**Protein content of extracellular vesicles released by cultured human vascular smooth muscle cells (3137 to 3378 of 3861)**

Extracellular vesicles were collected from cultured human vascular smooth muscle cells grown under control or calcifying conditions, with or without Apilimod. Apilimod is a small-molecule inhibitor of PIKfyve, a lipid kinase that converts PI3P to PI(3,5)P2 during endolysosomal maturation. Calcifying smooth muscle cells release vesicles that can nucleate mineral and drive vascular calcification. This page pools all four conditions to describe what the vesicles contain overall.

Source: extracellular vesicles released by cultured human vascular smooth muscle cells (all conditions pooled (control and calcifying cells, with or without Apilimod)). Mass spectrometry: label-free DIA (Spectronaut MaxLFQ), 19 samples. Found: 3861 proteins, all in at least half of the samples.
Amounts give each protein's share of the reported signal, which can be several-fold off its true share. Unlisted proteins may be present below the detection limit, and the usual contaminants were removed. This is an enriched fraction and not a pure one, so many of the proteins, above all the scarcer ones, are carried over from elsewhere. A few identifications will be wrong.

| gene | protein name | amount (ppm) |
| --- | --- | --- |
| COL8A1 | Collagen alpha-1(VIII) chain | 14 |
| MRPL39 | Large ribosomal subunit protein mL39 | 14 |
| ERC1 | ELKS/Rab6-interacting/CAST family member 1 | 14 |
| GPR176 | G-protein coupled receptor 176 | 14 |
| HGF | Hepatocyte growth factor | 14 |
| WDR45B | WD repeat domain phosphoinositide-interacting protein 3 | 14 |
| VPS37A | Vacuolar protein sorting-associated protein 37A | 14 |
| RGS10 | Regulator of G-protein signaling 10 | 14 |
| PUM3 | Pumilio homolog 3 | 14 |
| PIK3C3 | Phosphatidylinositol 3-kinase catalytic subunit type 3 | 14 |
| STK10 | Serine/threonine-protein kinase 10 | 14 |
| C1GALT1 | Glycoprotein-N-acetylgalactosamine 3-beta-galactosyltransferase 1 | 14 |
| IFT27 | Intraflagellar transport protein 27 homolog | 14 |
| RIPOR1 | Rho family-interacting cell polarization regulator 1 | 14 |
| SMIM7 | Small integral membrane protein 7 | 14 |
| CPE | Carboxypeptidase E | 14 |
| MAPK9 | Mitogen-activated protein kinase 9 | 14 |
| LARP4B | La-related protein 4B | 14 |
| TXNDC9 | Thioredoxin domain-containing protein 9 | 14 |
| FAHD2A/FAHD2B | Oxaloacetate tautomerase FAHD2A, mitochondrial | 14 |
| TBC1D13 | TBC1 domain family member 13 | 14 |
| ELOVL5 | Very long chain fatty acid elongase 5 | 14 |
| AKT1 | RAC-alpha serine/threonine-protein kinase | 14 |
| RAP2C | Ras-related protein Rap-2c | 14 |
| DCAF7 | DDB1- and CUL4-associated factor 7 | 14 |
| LZTFL1 | Leucine zipper transcription factor-like protein 1 | 14 |
| TEP1 | Telomerase protein component 1 | 14 |
| EMC7 | Endoplasmic reticulum membrane protein complex subunit 7 | 14 |
| CHD4 | Chromodomain-helicase-DNA-binding protein 4 | 14 |
| OSBPL2 | Oxysterol-binding protein-related protein 2 | 14 |
| PKD2 | Polycystin-2 | 14 |
| LYPLAL1 | Lysophospholipase-like protein 1 | 14 |
| NMNAT1 | Nicotinamide/nicotinic acid mononucleotide adenylyltransferase 1 | 14 |
| PRKACA | cAMP-dependent protein kinase catalytic subunit alpha | 14 |
| BAG5 | BAG family molecular chaperone regulator 5 | 13 |
| RIDA | 2-iminobutanoate/2-iminopropanoate deaminase | 13 |
| DDX39A | ATP-dependent RNA helicase DDX39A | 13 |
| PARP10 | Protein mono-ADP-ribosyltransferase PARP10 | 13 |
| FNTA | Protein farnesyltransferase/geranylgeranyltransferase type-1 subunit alpha | 13 |
| SLC37A4 | Glucose-6-phosphate exchanger SLC37A4 | 13 |
| RABL3 | Rab-like protein 3 | 13 |
| AGPAT1 | 1-acyl-sn-glycerol-3-phosphate acyltransferase alpha | 13 |
| NXF1 | Nuclear RNA export factor 1 | 13 |
| NUP155 | Nuclear pore complex protein Nup155 | 13 |
| SNX11 | Sorting nexin-11 | 13 |
| SMARCA1 | SWI/SNF-related matrix-associated actin-dependent regulator of chromatin subfamily A member 1 | 13 |
| BTN3A1 | Butyrophilin subfamily 3 member A1 | 13 |
| PMPCA | Mitochondrial-processing peptidase subunit alpha | 13 |
| BMPR2 | Bone morphogenetic protein receptor type-2 | 13 |
| NDUFA5 | NADH dehydrogenase [ubiquinone] 1 alpha subcomplex subunit 5 | 13 |
| IPO8 | Importin-8 | 13 |
| FOCAD | Focadhesin | 13 |
| SELENOT | Thioredoxin reductase-like selenoprotein T | 13 |
| ATP11B | Phospholipid-transporting ATPase IF | 13 |
| SH3KBP1 | SH3 domain-containing kinase-binding protein 1 | 13 |
| FURIN | Furin | 13 |
| ELP2 | Elongator complex protein 2 | 13 |
| KNTC1 | Kinetochore-associated protein 1 | 13 |
| HMOX1 | Heme oxygenase 1 | 13 |
| B4GALT5 | Beta-1,4-galactosyltransferase 5 | 13 |
| DHX29 | ATP-dependent RNA helicase DHX29 | 13 |
| RABIF | Guanine nucleotide exchange factor MSS4 | 13 |
| HMOX2 | Heme oxygenase 2 | 13 |
| KRR1 | KRR1 small subunit processome component homolog | 13 |
| BECN1 | Beclin-1 | 13 |
| PLXNA3 | Plexin-A3 | 13 |
| CXCL8 | Interleukin-8 | 13 |
| PI4K2B | Phosphatidylinositol 4-kinase type 2-beta | 13 |
| COMMD3 | COMM domain-containing protein 3 | 13 |
| VPS51 | Vacuolar protein sorting-associated protein 51 homolog | 13 |
| GEMIN4 | Gem-associated protein 4 | 13 |
| ACOT8 | Acyl-coenzyme A thioesterase 8 | 13 |
| NIT1 | Deaminated glutathione amidase | 13 |
| MYD88 | Myeloid differentiation primary response protein MyD88 | 13 |
| TMEM98 | Transmembrane protein 98 | 13 |
| BRCC3 | Lys-63-specific deubiquitinase BRCC36 | 13 |
| SECTM1 | Secreted and transmembrane protein 1 | 13 |
| SMTN | Smoothelin | 13 |
| ITPRIP | Inositol 1,4,5-trisphosphate receptor-interacting protein | 13 |
| FNTB | Protein farnesyltransferase subunit beta | 13 |
| RENBP | N-acylglucosamine 2-epimerase | 13 |
| PPFIA1 | Liprin-alpha-1 | 13 |
| STC2 | Stanniocalcin-2 | 13 |
| NUP214 | Nuclear pore complex protein Nup214 | 13 |
| RAB11FIP5 | Rab11 family-interacting protein 5 | 13 |
| ZC3H15 | Zinc finger CCCH domain-containing protein 15 | 13 |
| NDUFS3 | NADH dehydrogenase [ubiquinone] iron-sulfur protein 3, mitochondrial | 13 |
| VCAM1 | Vascular cell adhesion protein 1 | 13 |
| PTDSS1 | Phosphatidylserine synthase 1 | 13 |
| CNTNAP1 | Contactin-associated protein 1 | 13 |
| PLA2G4A | Cytosolic phospholipase A2 | 13 |
| FRMD6 | FERM domain-containing protein 6 | 13 |
| MINDY3 | Ubiquitin carboxyl-terminal hydrolase MINDY-3 | 13 |
| BARGIN/SH3BP1 | Bargin | 13 |
| SHPK | Sedoheptulokinase | 13 |
| MTHFD1L | Monofunctional C1-tetrahydrofolate synthase, mitochondrial | 13 |
| MLF2 | Myeloid leukemia factor 2 | 13 |
| IL6 | Interleukin-6 | 12 |
| ACAA1 | 3-ketoacyl-CoA thiolase, peroxisomal | 12 |
| RPF2 | Ribosome production factor 2 homolog | 12 |
| SOD3 | Extracellular superoxide dismutase [Cu-Zn] | 12 |
| ROMO1 | Reactive oxygen species modulator 1 | 12 |
| ERGIC2 | Endoplasmic reticulum-Golgi intermediate compartment protein 2 | 12 |
| BDKRB2 | B2 bradykinin receptor | 12 |
| UBXN6 | UBX domain-containing protein 6 | 12 |
| NUP205 | Nuclear pore complex protein Nup205 | 12 |
| CDC27 | Cell division cycle protein 27 homolog | 12 |
| CLIP2 | CAP-Gly domain-containing linker protein 2 | 12 |
| CORO2B | Coronin-2B | 12 |
| TMEM171 | Transmembrane protein 171 | 12 |
| CHST7 | Carbohydrate sulfotransferase 7 | 12 |
| TMEM45A | Transmembrane protein 45A | 12 |
| CCS | Copper chaperone for superoxide dismutase | 12 |
| MARK3 | MAP/microtubule affinity-regulating kinase 3 | 12 |
| GSTT1 | Glutathione S-transferase theta-1 | 12 |
| PUM1 | Pumilio homolog 1 | 12 |
| DHX30 | ATP-dependent RNA helicase DHX30 | 12 |
| NEDD1 | Protein NEDD1 | 12 |
| VPS39 | Vam6/Vps39-like protein | 12 |
| RRP9 | U3 small nucleolar RNA-interacting protein 2 | 12 |
| SARS2 | Serine--tRNA ligase, mitochondrial | 12 |
| LRP11 | Low-density lipoprotein receptor-related protein 11 | 12 |
| LTBP1 | Latent-transforming growth factor beta-binding protein 1 | 12 |
| IFI35 | Interferon-induced 35 kDa protein | 12 |
| WWP2 | NEDD4-like E3 ubiquitin-protein ligase WWP2 | 12 |
| MARCHF3 | E3 ubiquitin-protein ligase MARCHF3 | 12 |
| CPM | Carboxypeptidase M | 12 |
| GOLGA3 | Golgin subfamily A member 3 | 12 |
| LRIG3 | Leucine-rich repeats and immunoglobulin-like domains protein 3 | 12 |
| SLC26A11 | Sodium-independent sulfate anion transporter | 12 |
| RBPMS | RNA-binding protein with multiple splicing | 12 |
| PAXX | Protein PAXX | 12 |
| RNF14 | E3 ubiquitin-protein ligase RNF14 | 12 |
| BNIP3L | BCL2/adenovirus E1B 19 kDa protein-interacting protein 3-like | 12 |
| TRAPPC8 | Trafficking protein particle complex subunit 8 | 12 |
| TMEM230 | Transmembrane protein 230 | 12 |
| E1BM22 | Histone H2A/H2B/H3 domain-containing protein | 12 |
| FAM171A2 | Protein FAM171A2 | 12 |
| ASAP2 | Arf-GAP with SH3 domain, ANK repeat and PH domain-containing protein 2 | 12 |
| DCBLD1 | Discoidin, CUB and LCCL domain-containing protein 1 | 12 |
| WDR33 | pre-mRNA 3' end processing protein WDR33 | 12 |
| MGRN1 | E3 ubiquitin-protein ligase MGRN1 | 12 |
| WDR41 | WD repeat-containing protein 41 | 12 |
| LRCH3 | DISP complex protein LRCH3 | 12 |
| WDR37 | WD repeat-containing protein 37 | 12 |
| ARFGEF2 | Brefeldin A-inhibited guanine nucleotide-exchange protein 2 | 12 |
| PPP4C | Serine/threonine-protein phosphatase 4 catalytic subunit | 12 |
| ARRB2 | Beta-arrestin-2 | 12 |
| EDC3 | Enhancer of mRNA-decapping protein 3 | 12 |
| AK6 | Adenylate kinase isoenzyme 6 | 12 |
| ARIH2 | E3 ubiquitin-protein ligase ARIH2 | 12 |
| TNFSF9 | Tumor necrosis factor ligand superfamily member 9 | 12 |
| MAP2K4 | Dual specificity mitogen-activated protein kinase kinase 4 | 12 |
| EML2 | Echinoderm microtubule-associated protein-like 2 | 12 |
| DTD1 | D-aminoacyl-tRNA deacylase 1 | 12 |
| CMIP | C-Maf-inducing protein | 12 |
| FYCO1 | FYVE and coiled-coil domain-containing protein 1 | 12 |
| SHISA4 | Protein shisa-4 | 12 |
| EXOSC9 | Exosome complex component RRP45 | 11 |
| SYNE2 | Nesprin-2 | 11 |
| ENPP4 | Bis(5'-adenosyl)-triphosphatase ENPP4 | 11 |
| APIP | Methylthioribulose-1-phosphate dehydratase | 11 |
| NEO1 | Neogenin | 11 |
| DIPK2A | Divergent protein kinase domain 2A | 11 |
| UQCC2 | Ubiquinol-cytochrome c reductase complex assembly factor 2 | 11 |
| CRYZ | Quinone oxidoreductase | 11 |
| PBLD | Phenazine biosynthesis-like domain-containing protein | 11 |
| ECI2 | Enoyl-CoA delta isomerase 2 | 11 |
| SLC25A13 | Electrogenic aspartate/glutamate antiporter SLC25A13, mitochondrial | 11 |
| ZFYVE1 | Zinc finger FYVE domain-containing protein 1 | 11 |
| XRN1 | 5'-3' exoribonuclease 1 | 11 |
| CTSC | Dipeptidyl peptidase 1 | 11 |
| RWDD1 | RWD domain-containing protein 1 | 11 |
| SLC35A4 | SLC35A4 upstream open reading frame protein | 11 |
| RHBDF1 | Inactive rhomboid protein 1 | 11 |
| MSH6 | DNA mismatch repair protein Msh6 | 11 |
| SEH1L | Nucleoporin SEH1 | 11 |
| CTDSP2 | Carboxy-terminal domain RNA polymerase II polypeptide A small phosphatase 2 | 11 |
| DNAJB12 | DnaJ homolog subfamily B member 12 | 11 |
| TNFRSF1B | Tumor necrosis factor receptor superfamily member 1B | 11 |
| ATG2A | Autophagy-related protein 2 homolog A | 11 |
| PIGK | GPI-anchor transamidase | 11 |
| PCBD1 | Pterin-4-alpha-carbinolamine dehydratase | 11 |
| SEC24B | Protein transport protein Sec24B | 11 |
| LCLAT1 | Lysocardiolipin acyltransferase 1 | 11 |
| C11orf54 | Ester hydrolase C11orf54 | 11 |
| IGBP1 | Immunoglobulin-binding protein 1 | 11 |
| WDR45 | WD repeat domain phosphoinositide-interacting protein 4 | 11 |
| ARFIP2 | Arfaptin-2 | 11 |
| PRPF6 | Pre-mRNA-processing factor 6 | 11 |
| PNMA2 | Paraneoplastic antigen Ma2 homolog | 11 |
| TIMM44 | Mitochondrial import inner membrane translocase subunit TIM44 | 11 |
| FIBP | Acidic fibroblast growth factor intracellular-binding protein | 11 |
| TBRG4 | FAST kinase domain-containing protein 4 | 11 |
| TMEM175 | Endosomal/lysosomal proton channel TMEM175 | 11 |
| NDUFB3 | NADH dehydrogenase [ubiquinone] 1 beta subcomplex subunit 3 | 11 |
| MLKL | Mixed lineage kinase domain-like protein | 11 |
| IGF1R | Insulin-like growth factor 1 receptor | 11 |
| KCNJ2 | Inward rectifier potassium channel 2 | 11 |
| PTPRJ | Receptor-type tyrosine-protein phosphatase eta | 11 |
| APH1B | Gamma-secretase subunit APH-1B | 11 |
| AAMP | Angio-associated migratory cell protein | 11 |
| TAOK3 | Serine/threonine-protein kinase TAO3 | 11 |
| NOC2L | Nucleolar complex protein 2 homolog | 11 |
| DHX36 | ATP-dependent DNA/RNA helicase DHX36 | 11 |
| RBCK1 | RanBP-type and C3HC4-type zinc finger-containing protein 1 | 11 |
| FAM120C | Constitutive coactivator of PPAR-gamma-like protein 2 | 11 |
| TAB1 | TGF-beta-activated kinase 1 and MAP3K7-binding protein 1 | 11 |
| RPP30 | Ribonuclease P protein subunit p30 | 11 |
| SIDT2 | SID1 transmembrane family member 2 | 11 |
| PATL1 | Protein PAT1 homolog 1 | 11 |
| RTF1 | RNA polymerase-associated protein RTF1 homolog | 11 |
| MOSPD1 | Motile sperm domain-containing protein 1 | 11 |
| ATG4B | Cysteine protease ATG4B | 11 |
| GHDC | GH3 domain-containing protein | 11 |
| CNOT11 | CCR4-NOT transcription complex subunit 11 | 11 |
| RAB2B | Ras-related protein Rab-2B | 11 |
| FBXO7 | F-box only protein 7 | 11 |
| PTK2 | Focal adhesion kinase 1 | 11 |
| CORO1A | Coronin-1A | 11 |
| CHPF2 | Chondroitin sulfate glucuronyltransferase | 11 |
| RIPK1 | Receptor-interacting serine/threonine-protein kinase 1 | 11 |
| TMEM67 | Meckelin | 11 |
| CHLSN | Protein cholesin | 11 |
| DNMBP | Dynamin-binding protein | 11 |
| SLC38A9 | Neutral amino acid transporter 9 | 11 |
| IKBKG | NF-kappa-B essential modulator | 11 |
| CRLF3 | Cytokine receptor-like factor 3 | 11 |
| LCMT1 | Leucine carboxyl methyltransferase 1 | 10 |
| MDFIC | MyoD family inhibitor domain-containing protein | 10 |
| BRIX1 | Ribosome biogenesis protein BRX1 homolog | 10 |
| CD40 | Tumor necrosis factor receptor superfamily member 5 | 10 |
| PPIL3 | Peptidyl-prolyl cis-trans isomerase-like 3 | 10 |
| NDUFAB1 | Acyl carrier protein, mitochondrial | 10 |
| MYCBP | c-Myc-binding protein | 10 |
| NOSIP | Nitric oxide synthase-interacting protein | 10 |
| MINPP1 | Multiple inositol polyphosphate phosphatase 1 | 10 |
| ADCY3 | Adenylate cyclase type 3 | 10 |
| SLC1A1 | Excitatory amino acid transporter 3 | 10 |
| METAP1 | Methionine aminopeptidase 1 | 10 |
| ACVR1B | Activin receptor type-1B | 10 |
| FRRS1 | Ferric-chelate reductase 1 | 10 |